## Protein-lysine N-methyltransferase At1g66680 (AR401) in Arabidopsis thaliana [Q9C9M1]

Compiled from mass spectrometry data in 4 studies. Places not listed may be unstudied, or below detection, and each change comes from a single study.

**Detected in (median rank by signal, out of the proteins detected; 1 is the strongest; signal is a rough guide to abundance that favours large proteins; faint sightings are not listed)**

  mature pollen	no. 700 of 3700 (1 study)
  whole plant	no. 3900 of 10000 (1 study)
  seed	no. 4500 of 7800 (1 study)

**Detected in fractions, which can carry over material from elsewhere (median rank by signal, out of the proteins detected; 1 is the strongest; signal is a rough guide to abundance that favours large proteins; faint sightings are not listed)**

  cell suspension culture, soluble fraction	no. 950 of 6000 (1 study)